**MUC1 (Mucin-1) in Bos taurus**

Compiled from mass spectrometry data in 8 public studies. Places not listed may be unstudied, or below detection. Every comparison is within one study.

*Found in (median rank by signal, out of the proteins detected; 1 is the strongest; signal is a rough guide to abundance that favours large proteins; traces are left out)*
• milk somatic cells; no. 160 of 1500 (1 study)
• milk (Bos mutus with Bos taurus); no. 88 of 410 (1 study)
• kefir (microbial community with Bos taurus); no. 98 of 390 (1 study)
• milk; no. 120 of 400 (3 studies, 110 to 140)
• sour cream (microbial community with Bos taurus); no. 150 of 400 (1 study)

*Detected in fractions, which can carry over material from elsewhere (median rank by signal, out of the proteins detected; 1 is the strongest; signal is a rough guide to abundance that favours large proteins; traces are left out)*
• milk, extracellular vesicles; no. 24 of 500 (2 studies, 17 to 32)
• infant formula, extracellular vesicles; no. 36 of 480 (1 study)
• uterine fluid, extracellular vesicles; no. 130 of 1600 (2 studies, 65 to 200)